## GNB2L1 Small ribosomal subunit protein RACK1 in Macaca fascicularis

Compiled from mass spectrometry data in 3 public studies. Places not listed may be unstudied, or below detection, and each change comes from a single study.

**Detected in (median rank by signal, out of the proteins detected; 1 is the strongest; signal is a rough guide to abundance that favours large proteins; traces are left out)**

liver | #400 of 4300 (1 study)
spinal cord | #680 of 5200 (1 study)
cerebral cortex | #700 of 5300 (1 study)

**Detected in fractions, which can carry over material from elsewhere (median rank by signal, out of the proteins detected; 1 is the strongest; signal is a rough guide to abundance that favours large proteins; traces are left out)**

cerebral cortex, synaptosomes | #440 of 7900 (1 study)